## Ribosomal RNA small subunit methyltransferase H (rsmH), Zymomonas mobilis [Q9REQ9]

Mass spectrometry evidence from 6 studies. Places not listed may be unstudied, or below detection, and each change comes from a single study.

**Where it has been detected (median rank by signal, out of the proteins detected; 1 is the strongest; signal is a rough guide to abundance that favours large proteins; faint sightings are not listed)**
- cultured cells | rank 640 of 1500 (6 studies, 590 to 770)

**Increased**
- cellobiose-adapted growth vs glucose growth [extracellular fraction (culture supernatant) of Zymomonas mobilis ZM4 expressing Caulobacter crescentus glycosyl hydrolase GH3]: 1.5x (n=3)

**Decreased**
- 100% hydrolysate vs minimal medium [Zymomonas mobilis ZM4 cultures grown anaerobically]: 1.6x (n=3)